# BST204 at 100 mg/kg with 5-fluorouracil versus 5-fluorouracil alone: skeletal muscle glucose metabolites in CT26-bearing mice

CT26 tumor-bearing BALB/c mice treated with 5-fluorouracil were also given oral BST204 at 100 mg/kg in two 5-day cycles, or 5-fluorouracil alone. BST204 was tested as a candidate treatment for chemotherapy-induced cachexia. Skeletal muscle was collected on day 11 and profiled with a targeted LC-MRM panel of glucose energy metabolites.

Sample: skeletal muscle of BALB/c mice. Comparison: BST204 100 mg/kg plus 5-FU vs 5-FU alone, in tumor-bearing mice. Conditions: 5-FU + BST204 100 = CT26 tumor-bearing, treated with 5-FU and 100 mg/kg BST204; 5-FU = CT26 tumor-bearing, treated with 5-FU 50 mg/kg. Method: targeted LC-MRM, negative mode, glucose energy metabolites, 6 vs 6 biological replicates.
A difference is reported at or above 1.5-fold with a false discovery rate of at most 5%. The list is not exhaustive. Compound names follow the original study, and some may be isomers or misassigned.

Of 17 compounds compared, 2 were higher and none lower in “5-FU + BST204 100” than in “5-FU”.

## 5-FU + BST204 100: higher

| compound | fold change | same direction in |
| --- | --- | --- |
| Glucose | 1.7× | 6/6 |
| 6-Phosphogluconic acid | 1.7× | 6/6 |

Glucose and 6-phosphogluconate, the substrate of glycolysis and an intermediate of the oxidative pentose phosphate pathway, were higher with BST204. These two metabolites were also higher in untreated and tumor-free muscle than after 5-fluorouracil alone.